Sus scrofa COPS3, COP9 signalosome complex subunit 3

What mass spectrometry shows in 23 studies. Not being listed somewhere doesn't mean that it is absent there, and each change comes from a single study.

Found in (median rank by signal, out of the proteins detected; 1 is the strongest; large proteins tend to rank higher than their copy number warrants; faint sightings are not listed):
• oocytes | no. 83 of 1700 (1 study)
• longissimus dorsi muscle | no. 540 of 5100 (1 study)
• heart left ventricle | no. 810 of 3500 (1 study)
• right ventricle | no. 1000 of 5000 (1 study)
• left ventricle | no. 1000 of 5000 (1 study)
• left atrium | no. 1100 of 5200 (1 study)
• right atrium | no. 1100 of 5200 (1 study)
• skeletal muscle | no. 890 of 3000 (1 study)
• proximal colon | no. 970 of 3500 (1 study)
• cerebral cortex | no. 1200 of 4600 (1 study)
• artery | no. 830 of 2100 (1 study)
• jejunum | no. 1100 of 3500 (1 study)
• caudate nucleus | no. 1400 of 5100 (1 study)
• lung | no. 1400 of 4600 (1 study)
• pancreatic ductal organoids | no. 1800 of 8300 (1 study)
• liver | no. 1400 of 3700 (2 studies, 1300 to 1400)
• IPEC-J2 cells | no. 1000 of 2000 (1 study)
• granulosa cells | no. 1500 of 4300 (1 study)
• pancreas | no. 1800 of 6500 (2 studies)
• IPEC-J2 cells (Sus scrofa with Salmonella enterica) | no. 1200 of 2100 (1 study)
• fermented sausage (Sus scrofa with Lactococcus lactis) | no. 1100 of 1900 (1 study)
• lung | no. 1800 of 4200 (2 studies, 1500 to 2000)
• ileum | no. 1700 of 3300 (1 study)
• airway leukocytes | no. 1500 of 2400 (1 study)
• lung lower lobe | no. 1700 of 3200 (1 study)
• peripheral blood mononuclear cells | no. 1600 of 2800 (1 study)
• kidney | no. 1800 of 3300 (1 study)
• lung upper lobe | no. 1700 of 2900 (1 study)
• endometrium | no. 2300 of 5100 (1 study)
• cecum | no. 2000 of 3500 (1 study)
• duodenum | no. 2000 of 3500 (1 study)
• distal colon | no. 2200 of 3200 (1 study)